# Plasmodium falciparum PF3D7_1016400 (non-specific serine/threonine protein kinase) [Q8IJN3]

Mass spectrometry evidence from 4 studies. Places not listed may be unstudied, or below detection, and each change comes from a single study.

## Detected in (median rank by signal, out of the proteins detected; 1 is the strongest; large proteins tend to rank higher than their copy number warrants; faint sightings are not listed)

asexual blood stage (Plasmodium falciparum with Homo sapiens) [no. 1000 of 5900 (1 study)]
cultured cells [no. 1600 of 3800 (2 studies, 1400 to 1800)]
gametocytes [no. 1700 of 4300 (1 study)]
cultured cells (Plasmodium falciparum with Homo sapiens) [no. 1700 of 2500 (1 study)]